Mitogen-activated protein kinase kinase kinase kinase 5 (MAP4K5), Homo sapiens (entries 1 to 221 of 443)

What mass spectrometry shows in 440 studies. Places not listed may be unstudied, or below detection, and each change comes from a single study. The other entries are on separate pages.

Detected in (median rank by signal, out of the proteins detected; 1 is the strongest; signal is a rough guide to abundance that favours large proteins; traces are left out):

  VL-17A cells — rank 790 of 6100 (1 study)
  mesangial cells — rank 860 of 6800 (1 study)
  vertebra bone marrow — rank 910 of 5400 (1 study)
  LM2 cells — rank 1200 of 7400 (1 study)
  lentoid bodies — rank 1300 of 8700 (1 study)
  osteoblasts — rank 1200 of 7100 (1 study)
  pelvis bone marrow — rank 1100 of 5500 (1 study)
  hTERT RPE-1 cells — rank 1300 of 7100 (3 studies, 1200 to 2100)
  Merkel cell carcinoma xenograft tumor (Homo sapiens with Mus musculus) — rank 1700 of 11000 (1 study)
  ovarian clear cell carcinoma cells — rank 1400 of 6100 (1 study)
  TIG-3 cells — rank 1600 of 6700 (1 study)
  kidney tubular epithelial cells — rank 1900 of 9200 (1 study)
  pleura — rank 1600 of 5500 (1 study)
  MRC-5 cells (Homo sapiens with Simian adenovirus Y25 with Severe acute respiratory syndrome coronavirus 2) — rank 1600 of 5900 (1 study)
  MRC-5 cells — rank 1600 of 5900 (1 study)
  OVCAR-8 cells — rank 1800 of 6600 (1 study)
  HFFF-TERT fibroblasts (Homo sapiens with Vaccinia virus) — rank 1800 of 6900 (2 studies, 1800 to 1900)
  HFFF-TERT fibroblasts — rank 1900 of 6900 (2 studies, 1800 to 2000)
  osteosarcoma cells — rank 2000 of 7100 (1 study)
  H1792 cells — rank 1300 of 2900 (1 study)
  RPE1 cells — rank 1600 of 4600 (3 studies, 1200 to 2100)
  giant cell tumor of bone cells — rank 2100 of 7000 (1 study)
  iPSC-derived cortical neurons — rank 1700 of 4600 (1 study)
  articular chondrocytes — rank 2100 of 7200 (1 study)
  synovial membrane — rank 2100 of 7000 (1 study)
  HFFF2 cells — rank 2100 of 6700 (1 study)
  fibroblasts (Homo sapiens with Murine respirovirus) — rank 2300 of 7300 (1 study)
  NCI-H1568 cells — rank 2300 of 7200 (1 study)
  bone marrow mesenchymal stem cells — rank 2000 of 5500 (2 studies, 1600 to 2400)
  mammary epithelial and breast cancer cell lines — rank 1800 of 4300 (1 study)
  cervical squamous cell carcinoma cells — rank 2200 of 6300 (1 study)
  blood platelets — rank 1700 of 3700 (2 studies, 1500 to 1800)
  prostate cancer organoids — rank 2300 of 7100 (1 study)
  luminal progenitor cells — rank 2100 of 5800 (1 study)
  T24 cells — rank 2200 of 6100 (2 studies, 640 to 3700)
  iPSC-derived neurons — rank 2300 of 6900 (5 studies, 1600 to 2700)
  HaCaT cells (Homo sapiens with Human alphaherpesvirus 1) — rank 2200 of 5800 (1 study)
  mesenchymal stem cells — rank 2400 of 6900 (2 studies, 1400 to 3300)
  Mast97 cells — rank 2700 of 8700 (1 study)
  iPSC-derived dopaminergic neurons — rank 2700 of 8800 (1 study)
  1321N1 cells — rank 3000 of 11000 (1 study)
  foreskin fibroblasts — rank 2500 of 7200 (1 study)
  urothelial cells (Homo sapiens with BK polyomavirus) — rank 2600 of 7500 (1 study)
  urothelial cells — rank 2600 of 7500 (1 study)
  SCaBER cells — rank 2200 of 5400 (1 study)
  HL-60 cells — rank 2300 of 5900 (1 study)
  KCNR cells — rank 2800 of 8700 (1 study)
  iPSC-derived astrocytes (Homo sapiens with JC polyomavirus) — rank 2700 of 7600 (1 study)
  midbrain organoids — rank 2400 of 6300 (1 study)
  iPSC-derived astrocytes — rank 2600 of 6900 (2 studies, 1700 to 3400)
  Caco-2 cells — rank 2300 of 5800 (2 studies, 840 to 3900)
  BT-549 cells — rank 2600 of 7200 (2 studies, 2100 to 3200)
  A549 cells (Homo sapiens with Influenza A virus) — rank 2900 of 8600 (3 studies, 2400 to 3800)
  renal proximal tubular epithelial cells — rank 2700 of 7500 (1 study)
  bronchial epithelial cells (Homo sapiens with Severe acute respiratory syndrome coronavirus 2) — rank 2300 of 5400 (1 study)
  bronchial epithelial cells — rank 2300 of 5500 (1 study)
  MAST109 cells — rank 3000 of 8700 (1 study)
  renal proximal tubular epithelial cells (Homo sapiens with BK polyomavirus) — rank 2800 of 7500 (1 study)
  fibroblasts — rank 2600 of 6800 (5 studies, 1500 to 3700)
  bronchial epithelial cells (Homo sapiens with Severe acute respiratory syndrome-related coronavirus) — rank 2400 of 5400 (1 study)
  dental pulp stem cells — rank 2100 of 4400 (1 study)
  organotypic epidermis — rank 2600 of 6700 (1 study)
  A549-hACE2 cells (Homo sapiens with Severe acute respiratory syndrome coronavirus 2) — rank 2600 of 6700 (1 study)
  HaCaT cells — rank 3000 of 8400 (3 studies, 2100 to 4900)
  A549-hACE2 cells — rank 2700 of 6700 (1 study)
  SaOS-2 cells — rank 2400 of 5400 (2 studies, 2200 to 2600)
  MO3.13 cells — rank 1800 of 3200 (1 study)
  SK-N-SH cells (Homo sapiens with Severe acute respiratory syndrome coronavirus 2) — rank 2200 of 4600 (1 study)
  SK-MEL-147 cells — rank 2900 of 8000 (1 study)
  GSC456 glioblastoma stem cells — rank 2800 of 7000 (1 study)
  MD55A3 cells — rank 2900 of 7700 (1 study)
  PC-3 cells — rank 2800 of 7200 (6 studies, 2400 to 4000)
  SK-MEL-28 cells — rank 3500 of 11000 (1 study)
  induced neurons — rank 2900 of 7600 (3 studies, 2700 to 3200)
  bone marrow mesenchymal stromal cells — rank 2600 of 5800 (1 study)
  HEK293 Flp-In cells — rank 3100 of 8400 (1 study)
  ARPE-19 cells — rank 2800 of 6600 (2 studies, 2300 to 3200)
  NB1 cells — rank 3100 of 8300 (2 studies, 1800 to 4500)
  myotubes — rank 2400 of 4800 (1 study)
  PeTa cells — rank 2100 of 3700 (1 study)
  dermal fibroblasts — rank 2600 of 5700 (8 studies, middle half 2200 to 3100)
  ABC-1 cells — rank 2000 of 3300 (1 study)
  MDA-MB-231 cells — rank 2800 of 6200 (17 studies, middle half 2400 to 3300)
  skin fibroblasts — rank 2300 of 4300 (6 studies, 1200 to 3200)
  A-498 cells — rank 3100 of 7400 (1 study)
  1BR3-hTERT cells — rank 3100 of 7400 (1 study)
  SKOV3-IP1 cells — rank 2800 of 6300 (1 study)
  BJ-5ta cells — rank 2900 of 6400 (1 study)
  RKO cells — rank 3000 of 7000 (5 studies, 2000 to 3200)
  WaGa cells (Homo sapiens with Merkel cell polyomavirus) — rank 2300 of 4200 (1 study)
  iPSC-derived neural cells — rank 3300 of 8300 (1 study)
  Hs 578T cells — rank 2800 of 5600 (2 studies, 2400 to 3100)
  KGN cells — rank 2300 of 4100 (1 study)
  2-cell embryo — rank 2900 of 6100 (1 study)
  HFFF-TERT fibroblasts (Homo sapiens with human cytomegalovirus) — rank 2800 of 5800 (1 study)
  glioblastoma cells — rank 3400 of 8700 (2 studies, 3300 to 3600)
  BT-20 cells — rank 3300 of 8100 (1 study)
  A549 cells (Homo sapiens with Simian adenovirus Y25 with Severe acute respiratory syndrome coronavirus 2) — rank 3000 of 6400 (1 study)
  OCI-Ly1 cells — rank 3300 of 7900 (1 study)
  myoblasts — rank 2100 of 3400 (1 study)
  keratinocytes — rank 2400 of 4400 (2 studies, 1900 to 3000)
  HMC3 cells — rank 3400 of 8200 (1 study)
  HFF-1 cells — rank 2700 of 5400 (3 studies, 2700 to 4000)
  SW620 cells — rank 3100 of 6800 (3 studies, 2500 to 3800)
  KBM-7 cells — rank 3300 of 7500 (1 study)
  iPSC-derived endothelial cells — rank 3100 of 6700 (1 study)
  EA.hy926 cells — rank 3300 of 7900 (2 studies, 3000 to 3700)
  LX-2 cells — rank 3200 of 7300 (2 studies, 2800 to 3700)
  iPSC-derived neuronal cells — rank 3300 of 7600 (1 study)
  A2780 cells — rank 3300 of 7600 (2 studies, 1900 to 4700)
  iPSC-derived midbrain dopaminergic neurons — rank 3100 of 6800 (2 studies, 2600 to 3700)
  lung endothelial cells — rank 3500 of 8500 (1 study)
  cancer-associated fibroblasts — rank 3100 of 6700 (2 studies, 2900 to 3400)
  NCI-H2030 cells — rank 2900 of 5600 (2 studies, 2000 to 3800)
  A549-ACE2 cells (Homo sapiens with Severe acute respiratory syndrome coronavirus 2) — rank 3100 of 6300 (1 study)
  MelJuSo cells — rank 3200 of 6700 (1 study)
  NALM-6 cells — rank 3500 of 8100 (1 study)
  synovial fibroblasts — rank 3000 of 6000 (1 study)
  T-REx-293 cells — rank 3700 of 8900 (1 study)
  SW480 cells — rank 3500 of 7900 (5 studies, 1400 to 5600)
  NLF cells — rank 2300 of 3600 (1 study)
  U2OS cells — rank 3400 of 7500 (8 studies, middle half 2700 to 3800)
  NBL-S cells — rank 2400 of 3900 (1 study)
  induced pluripotent stem cells — rank 3500 of 7800 (9 studies, middle half 3200 to 4800)
  DU145 cells — rank 3100 of 6200 (2 studies, 2600 to 3600)
  brain endothelial cells — rank 3600 of 8500 (1 study)
  SH-SY5Y cells — rank 3400 of 7500 (11 studies, middle half 2900 to 3600)
  pancreatic tumor — rank 3600 of 8200 (2 studies)
  SK-N-BE(2) cells (Homo sapiens with Human alphaherpesvirus 3) — rank 3000 of 5600 (1 study)
  kidney endothelial cells — rank 3600 of 8500 (1 study)
  cortical organoids — rank 3100 of 6100 (1 study)
  A549-ACE2 cells — rank 3200 of 6300 (1 study)
  bronchoalveolar lavage fluid — rank 2700 of 4600 (1 study)
  cardiac endothelial cells — rank 3700 of 8400 (1 study)
  umbilical vein endothelial cells — rank 3100 of 6200 (2 studies, 2800 to 3400)
  aortic endothelial cells — rank 3700 of 8600 (1 study)
  endothelial cells — rank 2600 of 4300 (1 study)
  DAOY cells — rank 3400 of 7000 (1 study)
  BT-474 cells — rank 3600 of 8000 (2 studies, 3100 to 4100)
  SK-N-BE(2) cells — rank 3300 of 6600 (2 studies, 3000 to 3500)
  293T cells — rank 3500 of 7600 (1 study)
  BLM cells — rank 3600 of 7700 (1 study)
  telencephalic organoids — rank 3100 of 5900 (1 study)
  BE(2)-C cells — rank 3500 of 7400 (1 study)
  HUVEC — rank 3500 of 7500 (4 studies, 3100 to 4000)
  hepatic stellate cells — rank 3300 of 6400 (1 study)
  soleus muscle — rank 3100 of 5800 (1 study)
  bone marrow mesenchymal progenitor cells — rank 2400 of 3500 (1 study)
  293T cells (Homo sapiens with Severe acute respiratory syndrome coronavirus 2) — rank 3600 of 7600 (1 study)
  fibroblasts (Homo sapiens with Human betaherpesvirus 5) — rank 3400 of 6900 (1 study)
  gingival fibroblasts (Homo sapiens with Human alphaherpesvirus 1) — rank 2900 of 5200 (1 study)
  liver endothelial cells — rank 3800 of 8400 (1 study)
  HFFF-TERT fibroblasts (Homo sapiens with Human betaherpesvirus 5) — rank 3500 of 7000 (2 studies, 2900 to 4000)
  A673 cells — rank 3200 of 5900 (2 studies, 2900 to 3500)
  germinal vesicle oocytes — rank 3200 of 6000 (1 study)
  HFFF2 cells (Homo sapiens with Human betaherpesvirus 5) — rank 3400 of 6800 (1 study)
  GAMG cells — rank 3500 of 7000 (2 studies, 3400 to 3600)
  U-87 MG cells — rank 3700 of 7900 (2 studies, 3200 to 4200)
  blood outgrowth endothelial cells — rank 3800 of 8300 (1 study)
  SNU-C5 cells — rank 3700 of 8000 (1 study)
  embryoid bodies — rank 3600 of 7200 (1 study)
  HAP1 cells — rank 3600 of 7100 (9 studies, middle half 3100 to 4500)
  pancreatic cancer cells — rank 3500 of 7000 (2 studies, 3100 to 4000)
  KM12L4a cells — rank 3200 of 5600 (1 study)
  Jurkat cells — rank 3500 of 6800 (9 studies, middle half 3100 to 4200)
  SK-OV-3 cells — rank 2900 of 4800 (1 study)
  Calu-3 cells (Homo sapiens with Severe acute respiratory syndrome coronavirus 2) — rank 3700 of 7400 (3 studies, 1800 to 4200)
  SNU-C5 cells (Homo sapiens with Escherichia coli) — rank 4100 of 9100 (1 study)
  LPS141 cells — rank 3500 of 6600 (1 study)
  prostate cancer cells — rank 4200 of 9600 (1 study)
  T47D cells — rank 3600 of 6900 (1 study)
  fibroblasts (Homo sapiens with human cytomegalovirus) — rank 3500 of 6600 (1 study)
  RPTEC/TERT1 cells — rank 2700 of 4000 (1 study)
  U937 cells — rank 3700 of 7300 (1 study)
  SCC13 cells — rank 2900 of 4400 (1 study)
  iPSC-derived cardiac cells — rank 3600 of 6800 (1 study)
  Flp-In 293 cells — rank 3800 of 7700 (1 study)
  limbal epithelial stem cells — rank 2800 of 4100 (1 study)
  cerebral organoids — rank 3800 of 7700 (2 studies, 2800 to 4900)
  HK-2 cells (Homo sapiens with Severe acute respiratory syndrome coronavirus 2) — rank 2900 of 4300 (1 study)
  cultured breast cell line — rank 3700 of 6900 (1 study)
  skin — rank 3200 of 5200 (1 study)
  low-grade serous ovarian carcinoma cell lines — rank 3300 of 5500 (1 study)
  lymphoma cell lines — rank 4200 of 9100 (1 study)
  medulloblastoma tumor — rank 4000 of 8300 (1 study)
  A549 cells — rank 3800 of 7400 (16 studies, middle half 3600 to 4100)
  Caco-2 cells (Homo sapiens with Severe acute respiratory syndrome coronavirus 2) — rank 3800 of 7400 (1 study)
  QBI-293 cells — rank 3700 of 7000 (1 study)
  N/TERT keratinocytes — rank 3100 of 4700 (1 study)
  HepG2 cells — rank 3900 of 7800 (8 studies, middle half 3700 to 4600)
  A375 cells — rank 4000 of 8000 (5 studies, 3400 to 5300)
  SW1990 cells — rank 3800 of 7000 (1 study)
  LS1034 cells — rank 4000 of 7900 (1 study)
  HEK293T cells — rank 3800 of 7100 (18 studies, middle half 3300 to 4600)
  HBEC3-KT cells — rank 3100 of 4600 (1 study)
  MIA PaCa-2 cells — rank 3700 of 6900 (4 studies, 2200 to 5000)
  HEK293 cells — rank 3800 of 7200 (21 studies, middle half 3300 to 4100)
  HT-1080 cells — rank 4100 of 8200 (3 studies, 2900 to 4500)
  iPSC-derived retinal pigment epithelium — rank 3900 of 7600 (1 study)
  IMR-90 cells — rank 3900 of 7500 (1 study)
  lung — rank 4500 of 9800 (2 studies, 3800 to 5200)
  Huh7 cells (Homo sapiens with Severe acute respiratory syndrome coronavirus 2) — rank 4000 of 7600 (1 study)
  HPAF-II cells — rank 3200 of 4900 (1 study)
  brain microvascular endothelial cells — rank 3700 of 6500 (2 studies, 3300 to 4100)
  endothelial colony forming cells — rank 4200 of 8300 (1 study)
  HEK293T cells (Homo sapiens with Severe acute respiratory syndrome coronavirus 2) — rank 3300 of 5200 (1 study)
  MDA-MB-468 cells — rank 4800 of 11000 (1 study)
  tumor pericytes — rank 3400 of 5600 (1 study)
  IGROV1 cells — rank 3300 of 5200 (1 study)
  placenta barrier model — rank 3800 of 7000 (1 study)
  HUVEC-CS cells — rank 3500 of 5900 (1 study)
  Panc 10.05 cells — rank 3400 of 5500 (1 study)
  embryonic stem cells — rank 4400 of 9000 (3 studies, 4000 to 4800)
  coronary artery endothelial cells — rank 3200 of 4800 (1 study)
  22Rv1 cells — rank 4000 of 7300 (1 study)
  MCF-7 cells — rank 4000 of 7400 (11 studies, middle half 3600 to 4400)
  lung microvascular endothelial cells — rank 3200 of 4600 (1 study)
  Calu-3 cells — rank 4000 of 7400 (2 studies, 4000 to 4100)
  bladder cancer cell lines — rank 3300 of 4900 (1 study)
  liver sinusoidal endothelial cells — rank 3900 of 6800 (1 study)
  ERα-CALUX cells — rank 3300 of 4700 (1 study)